# Proteins in conditioned medium of human iPSC-derived cardiomyocytes at differentiation day 16 (rows 1–191 of 1531)

Human induced pluripotent stem cells were directed toward heart muscle cells, and the culture medium was collected on day 16 of differentiation to profile the proteins the cells release. A conditioned-medium proteome holds actively secreted proteins along with intracellular proteins released by dying or damaged cells. At this stage, differentiation cultures can still contain some non-cardiac cell types.

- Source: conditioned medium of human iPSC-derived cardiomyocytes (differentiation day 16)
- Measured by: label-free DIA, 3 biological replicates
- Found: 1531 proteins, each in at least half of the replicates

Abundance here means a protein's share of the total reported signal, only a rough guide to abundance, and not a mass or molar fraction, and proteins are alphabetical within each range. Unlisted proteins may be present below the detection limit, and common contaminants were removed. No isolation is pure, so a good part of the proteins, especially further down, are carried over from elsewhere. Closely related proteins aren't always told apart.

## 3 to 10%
Fibronectin (FN1) [P02751]: known location: secreted and extracellular space; Insulin-like growth factor-binding protein 5 (IGFBP5) [P24593]: known location: secreted and cytoplasm; Plasma protease C1 inhibitor (SERPING1) [P05155]: known location: secreted; Versican core protein (VCAN) [P13611]: known location: secreted and extracellular space.

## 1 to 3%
Actin, cytoplasmic 1 (ACTB/ACTG1) [P60709]: known location: cytoplasm and cytoskeleton; Apolipoprotein E (APOE) [P02649]: known location: secreted and extracellular space; Cadherin-2 (CDH2) [P19022]: known location: cell membrane and sarcolemma; Clusterin (CLU) [P10909]: known location: secreted and cytoplasm; Collagen alpha-1(XVIII) chain (COL18A1) [P39060]: known location: secreted and extracellular space; Collagen alpha-1(II) chain (COL2A1) [P02458]: known location: secreted and extracellular space; Follistatin-related protein 1 (FSTL1) [Q12841]: known location: secreted; Gelsolin (GSN) [P06396]: known location: cytoplasm and cytoskeleton; Insulin-like growth factor-binding protein 2 (IGFBP2) [P18065]: known location: secreted; Mannan-binding lectin serine protease 1 (MASP1) [P48740]: known location: secreted; Nidogen-2 (NID2) [Q14112]: known location: secreted and extracellular space; Peroxiredoxin-1 (PRDX1) [Q06830]: known location: cytoplasm and melanosome; Plasma serine protease inhibitor (SERPINA5) [P05154]: known location: secreted and extracellular space; Pigment epithelium-derived factor (SERPINF1) [P36955]: known location: secreted and melanosome; SPARC (SPARC) [P09486]: known location: secreted and extracellular space.
Tropomyosin alpha-1 chain (TPM1) [P09493]: known location: cytoplasm and cytoskeleton; Pro-thyrotropin-releasing hormone (TRH) [P20396]: known location: secreted; 14-3-3 protein zeta/delta (YWHAZ) [P63104]: known location: cytoplasm and melanosome.

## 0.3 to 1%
Actin, alpha cardiac muscle 1 (ACTC1/ACTA1) [P68032]: known location: cytoplasm and cytoskeleton; Angiotensinogen (AGT) [P01019]: known location: secreted; Fructose-bisphosphate aldolase A (ALDOA) [P04075]: known location: cytoplasm and myofibril; Amyloid-beta precursor protein (APP) [P05067]: known location: cell membrane and membrane; Biglycan (BGN) [P21810]: known location: secreted and extracellular space; Complement C1s subcomponent (C1S) [P09871]: known location: secreted and cell surface; Calumenin (CALU) [O43852]: known location: endoplasmic reticulum and Golgi; Cofilin-1 (CFL1) [P23528]: known location: nucleus and cytoplasm; Chitinase-3-like protein 1 (CHI3L1) [P36222]: known location: secreted and extracellular space; Calsyntenin-1 (CLSTN1) [O94985]: known location: postsynaptic cell membrane and endoplasmic reticulum; Collagen alpha-1(I) chain (COL1A1) [P02452]: known location: secreted and extracellular space; Collagen alpha-2(I) chain (COL1A2) [P08123]: known location: secreted and extracellular space; Collagen alpha-1(III) chain (COL3A1) [P02461]: known location: secreted and extracellular space; Collagen alpha-2(V) chain (COL5A2) [P05997]: known location: secreted and extracellular space; Carboxypeptidase E (CPE) [P16870]: known location: cytoplasmic vesicle and secretory vesicle; Cathepsin B (CTSB) [P07858]: known location: lysosome and melanosome; Dickkopf-related protein 3 (DKK3) [Q9UBP4]: known location: secreted; Alpha-enolase (ENO1) [P06733]: known location: cytoplasm and cell membrane; Fibulin-1 (FBLN1) [P23142]: known location: secreted and extracellular space; Glyceraldehyde-3-phosphate dehydrogenase (GAPDH) [P04406]: known location: cytoplasm and cytosol; Glypican-1 (GPC1) [P35052]: known location: cell membrane and endosome; Glypican-3 (GPC3) [P51654]: known location: cell membrane; Factor VII-activating protease (HABP2) [Q14520]: known location: secreted; Hyaluronan and proteoglycan link protein 1 (HAPLN1) [P10915]: known location: secreted and extracellular space; Heat shock protein HSP 90-beta (HSP90AB1) [P08238]: known location: cytoplasm and melanosome; Basement membrane-specific heparan sulfate proteoglycan core protein (HSPG2) [P98160]: known location: secreted and extracellular space; Insulin-like growth factor-binding protein 3 (IGFBP3) [P17936]: known location: secreted and nucleus; Insulin-like growth factor-binding protein 7 (IGFBP7) [Q16270]: known location: secreted; L-lactate dehydrogenase B chain (LDHB) [P07195]: known location: cytoplasm and mitochondrion; Galectin-3-binding protein (LGALS3BP) [Q08380]: known location: secreted and extracellular space.
Latent-transforming growth factor beta-binding protein 1 (LTBP1) [Q14766]: known location: secreted and extracellular space; Midkine (MDK) [P21741]: known location: secreted; 72 kDa type IV collagenase (MMP2) [P08253]: known location: secreted and extracellular space; Nidogen-1 (NID1) [P14543]: known location: secreted and extracellular space; Nucleobindin-1 (NUCB1) [Q02818]: known location: Golgi and cytoplasm; Peptidyl-glycine alpha-amidating monooxygenase (PAM) [P19021]: known location: cytoplasmic vesicle and secretory vesicle membrane; Procollagen C-endopeptidase enhancer 1 (PCOLCE) [Q15113]: known location: secreted; Peptidyl-prolyl cis-trans isomerase B (PPIB) [P23284]: known location: virion and endoplasmic reticulum; Alpha-1-antichymotrypsin (SERPINA3) [P01011]: known location: secreted; Tubulin alpha-1A chain (TUBA1A) [Q71U36]: known location: cytoplasm and cytoskeleton; 14-3-3 protein epsilon (YWHAE) [P62258]: known location: nucleus and cytoplasm; 14-3-3 protein gamma (YWHAG) [P61981]: known location: cytoplasm and cytosol.

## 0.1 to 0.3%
Adipocyte enhancer-binding protein 1 (AEBP1) [Q8IUX7]: known location: secreted and cytoplasm; Agrin (AGRN) [O00468]: known location: secreted and extracellular space; Angiopoietin-related protein 3 (ANGPTL3) [Q9Y5C1]: known location: secreted and cell projection; Acidic leucine-rich nuclear phosphoprotein 32 family member A (ANP32A) [P39687]: known location: nucleus and cytoplasm; Acidic leucine-rich nuclear phosphoprotein 32 family member B (ANP32B) [Q92688]: known location: nucleus and cytoplasm; Amyloid beta precursor like protein 2 (APLP2) [Q06481]: known location: cell membrane and nucleus; Rho GDP-dissociation inhibitor 1 (ARHGDIA) [P52565]: known location: cytoplasm; Bone morphogenetic protein 10 (BMP10) [O95393]: known location: secreted; Calmodulin-1 (CALM1/CALM2/CALM3) [P0DP23]: known location: cytoplasm and cytoskeleton; Calreticulin (CALR) [P27797]: known location: endoplasmic reticulum and cytoplasm; Cadherin-1 (CDH1) [P12830]: known location: cell junction and adherens junction; Complement factor B (CFB) [P00751]: known location: secreted and cell surface; Creatine kinase B-type (CKB) [P12277]: known location: cytoplasm and cytosol; Collagen alpha-2(IV) chain (COL4A2) [P08572]: known location: secreted and extracellular space; Collagen alpha-1(V) chain (COL5A1) [P20908]: known location: secreted and extracellular space; Collagen alpha-1(VI) chain (COL6A1) [P12109]: known location: secreted and extracellular space; Collectin-11 (COLEC11) [Q9BWP8]: known location: secreted; Probable carboxypeptidase X1 (CPXM1) [Q96SM3]: known location: secreted; Cathepsin L2 (CTSV) [O60911]: known location: lysosome; Dipeptidyl peptidase 4 (DPP4) [P27487]: known location: secreted and cell membrane; Extracellular matrix protein 1 (ECM1) [Q16610]: known location: secreted and extracellular space; Elongation factor 1-alpha 2 (EEF1A2) [Q05639]: known location: endoplasmic reticulum; Eukaryotic initiation factor 4A-I (EIF4A1) [P60842]: known location: cytoplasm and perinuclear region; Exostosin-like 2 (EXTL2) [Q9UBQ6]: known location: endoplasmic reticulum and secreted.
Ezrin (EZR) [P15311]: known location: apical cell membrane and cell projection; Coagulation factor X (F10) [P00742]: known location: secreted; Fibrillin-1 (FBN1) [P35555]: known location: secreted and extracellular space; Fibrillin-2 (FBN2) [P35556]: known location: secreted and extracellular space; Filamin-C (FLNC) [Q14315]: known location: cytoplasm and membrane; Gamma-glutamyl hydrolase (GGH) [Q92820]: known location: secreted and extracellular space; Golgi membrane protein 1 (GOLM1) [Q8NBJ4]: known location: Golgi; Glutathione peroxidase 3 (GPX3) [P22352]: known location: secreted; Histone H4 (H4C1) [P62805]: known location: nucleus and chromosome; Heterogeneous nuclear ribonucleoprotein A1 (HNRNPA1) [P09651]: known location: nucleus and cytoplasm; Heterogeneous nuclear ribonucleoproteins A2/B1 (HNRNPA2B1) [P22626]: known location: nucleus and nucleoplasm; Sarcoplasmic reticulum histidine-rich calcium-binding protein (HRC) [P23327]: known location: sarcoplasmic reticulum lumen; Endoplasmic reticulum chaperone BiP (HSPA5) [P11021]: known location: endoplasmic reticulum and melanosome; Heat shock cognate 71 kDa protein (HSPA8) [P11142]: known location: cytoplasm and melanosome; Insulin-like growth factor 2 (IGF2) [P01344]: known location: secreted; Insulin-like growth factor-binding protein-like 1 (IGFBPL1) [Q8WX77]: known location: secreted; Keratin, type I cytoskeletal 19 (KRT19) [P08727]; Keratin, type II cytoskeletal 8 (KRT8) [P05787]: known location: cytoplasm and nucleus; Laminin subunit alpha-4 (LAMA4) [Q16363]: known location: secreted and extracellular space; Laminin subunit beta-1 (LAMB1) [P07942]: known location: secreted and extracellular space; Lumican (LUM) [P51884]: known location: secreted and extracellular space; Matrilin-2 (MATN2) [O00339]: known location: secreted; Matrix metalloproteinase-15 (MMP15) [P51511]: known location: membrane; Hepatocyte growth factor-like protein (MST1) [P26927]: known location: secreted.
Myosin-6 (MYH6) [P13533]: known location: cytoplasm and myofibril; Myosin-7 (MYH7) [P12883]: known location: cytoplasm and myofibril; Myosin light chain 3 (MYL3) [P08590]; Myosin light chain 4 (MYL4) [P12829]; Neural cell adhesion molecule 1 (NCAM1) [P13591]: known location: cell membrane and secreted; Nucleoside diphosphate kinase A (NME1) [P15531]: known location: cytoplasm and nucleus; Nucleoside diphosphate kinase B (NME2) [P22392]: known location: cytoplasm and cell projection; Nucleophosmin (NPM1) [P06748]: known location: nucleus and nucleolus; Natriuretic peptides A (NPPA) [P01160]: known location: secreted and perikaryon; Neuropilin-1 (NRP1) [O14786]: known location: secreted and mitochondrion; Olfactomedin-like protein 3 (OLFML3) [Q9NRN5]: known location: secreted; Proprotein convertase subtilisin/kexin type 9 (PCSK9) [Q8NBP7]: known location: cytoplasm and secreted; Protein disulfide-isomerase A3 (PDIA3) [P30101]: known location: endoplasmic reticulum and melanosome; Phospholipid transfer protein (PLTP) [P55058]: known location: secreted and nucleus; Peptidyl-prolyl cis-trans isomerase A (PPIA) [P62937]: known location: cytoplasm and secreted; Peroxiredoxin-2 (PRDX2) [P32119]: known location: cytoplasm; Peroxiredoxin-6 (PRDX6) [P30041]: known location: cytoplasm and lysosome; Prosaposin (PSAP) [P07602]: known location: lysosome and secreted; Proteasome subunit alpha type-1 (PSMA1) [P25786]: known location: cytoplasm and nucleus; Proteasome subunit alpha type-7 (PSMA7) [O14818]: known location: cytoplasm and nucleus; Proteasome subunit beta type-2 (PSMB2) [P49721]: known location: cytoplasm and nucleus; Proteasome subunit beta type-6 (PSMB6) [P28072]: known location: cytoplasm and nucleus; Inactive tyrosine-protein kinase 7 (PTK7) [Q13308]: known location: membrane and cell junction; Sulfhydryl oxidase 1 (QSOX1) [O00391]: known location: Golgi and secreted.
Reelin (RELN) [P78509]: known location: secreted and extracellular space; Large ribosomal subunit protein P2 (RPLP2) [P05387]; 45 kDa calcium-binding protein (SDF4) [Q9BRK5]: known location: Golgi and cytoplasm; Selenoprotein P (SELENOP) [P49908]: known location: secreted; Protein SET (SET) [Q01105]: known location: cytoplasm and cytosol; Secreted frizzled-related protein 1 (SFRP1) [Q8N474]: known location: secreted; SH3 domain-binding glutamic acid-rich protein (SH3BGR) [P55822]; Stathmin (STMN1) [P16949]: known location: cytoplasm and cytoskeleton; Small ubiquitin-related modifier 2 (SUMO2) [P61956]: known location: nucleus and pml body; Thrombospondin-1 (THBS1) [P07996]: known location: secreted and cell surface; Metalloproteinase inhibitor 1 (TIMP1) [P01033]: known location: secreted; Tenascin (TNC) [P24821]: known location: secreted and extracellular space; Troponin C, slow skeletal and cardiac muscles (TNNC1) [P63316]; Troponin T, cardiac muscle (TNNT2) [P45379]; Tropomyosin beta chain (TPM2) [P07951]: known location: cytoplasm and cytoskeleton; Tubulin beta chain (TUBB) [P07437]: known location: cytoplasm and cytoskeleton; Transitional endoplasmic reticulum ATPase (VCP) [P55072]: known location: cytoplasm and cytosol; Vimentin (VIM) [P08670]: known location: cytoplasm and cytoskeleton; 14-3-3 protein beta/alpha (YWHAB) [P31946]: known location: cytoplasm and melanosome; 14-3-3 protein theta (YWHAQ) [P27348]: known location: cytoplasm.

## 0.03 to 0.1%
Cadherin-6 (CDH6) [P55285]: known location: cell membrane; Collagen alpha-1(XV) chain (COL15A1) [P39059]: known location: secreted and extracellular space; Collagen alpha-2(VI) chain (COL6A2) [P12110]: known location: secreted and extracellular space; Probable serine carboxypeptidase CPVL (CPVL) [Q9H3G5]; Desmoglein-2 (DSG2) [Q14126]: known location: cell membrane and cell junction; EGF-containing fibulin-like extracellular matrix protein 2 (EFEMP2) [O95967]: known location: secreted and extracellular space; Eukaryotic translation initiation factor 5A-1 (EIF5A) [P63241]: known location: cytoplasm and nucleus; FRAS1-related extracellular matrix protein 2 (FREM2) [Q5SZK8]: known location: cell membrane; Follistatin-related protein 3 (FSTL3) [O95633]: known location: secreted and nucleus; High mobility group protein HMG-I/HMG-Y (HMGA1) [P17096]: known location: nucleus and chromosome; Heterogeneous nuclear ribonucleoprotein K (HNRNPK) [P61978]: known location: cytoplasm and nucleus; Heat shock protein HSP 90-alpha (HSP90AA1) [P07900]: known location: nucleus and cytoplasm; Serine protease HTRA1 (HTRA1) [Q92743]: known location: cell membrane and secreted; Insulin-like growth factor-binding protein 6 (IGFBP6) [P24592]: known location: secreted; Left-right determination factor 2 (LEFTY2) [O00292]: known location: secreted; Lysyl oxidase homolog 2 (LOXL2) [Q9Y4K0]: known location: secreted and extracellular space; Latent-transforming growth factor beta-binding protein 4 (LTBP4) [Q8N2S1]: known location: secreted and extracellular space; Lactadherin (MFGE8) [Q08431]: known location: membrane and secreted; Myosin regulatory light chain 2, ventricular/cardiac muscle isoform (MYL2) [P10916]: known location: cytoplasm and myofibril; Pyruvate kinase PKM (PKM) [P14618]: known location: cytoplasm and nucleus; Lysosomal Pro-X carboxypeptidase (PRCP) [P42785]: known location: lysosome; Vitamin K-dependent protein S (PROS1) [P07225]: known location: secreted.
Proteasome subunit alpha type-4 (PSMA4) [P25789]: known location: cytoplasm and nucleus; Proteasome subunit alpha type-5 (PSMA5) [P28066]: known location: cytoplasm and nucleus; Proteasome subunit beta type-4 (PSMB4) [P28070]: known location: cytoplasm and nucleus; Proteasome subunit beta type-7 (PSMB7) [Q99436]: known location: cytoplasm and nucleus; Syndecan-4 (SDC4) [P31431]: known location: membrane and secreted; Kallistatin (SERPINA4) [P29622]: known location: secreted; Slit homolog 2 protein (SLIT2) [O94813]: known location: secreted; Sorbin and SH3 domain-containing protein 2 (SORBS2) [O94875]: known location: cytoplasm and perinuclear region; Spectrin beta chain, non-erythrocytic 1 (SPTBN1) [Q01082]: known location: cytoplasm and cytoskeleton; Hsc70-interacting protein (ST13) [P50502]: known location: cytoplasm; Metalloproteinase inhibitor 2 (TIMP2) [P16035]: known location: secreted; Tropomyosin alpha-3 chain (TPM3) [P06753]: known location: cytoplasm and cytoskeleton; Polyubiquitin-B (UBB/UBC/RPS27A/…) [P0CG47]: known location: cytoplasm and nucleus.

Extracellular matrix and matrix-associated proteins dominate, including fibronectin, versican, several collagens (types II, XVIII, I, III and V), nidogens, perlecan and SPARC, together with IGF-binding proteins 5, 2 and 7. Protease inhibitors usually associated with plasma, such as C1 inhibitor and SERPINA5, appear near the top and probably come from the cultured cells themselves. Cytoplasmic proteins such as actins, GAPDH and 14-3-3 proteins most likely reflect leakage from cells, and cardiac actin and tropomyosin point to the muscle identity of part of the culture. Values are each protein's share of the total protein signal in the medium, not absolute amounts.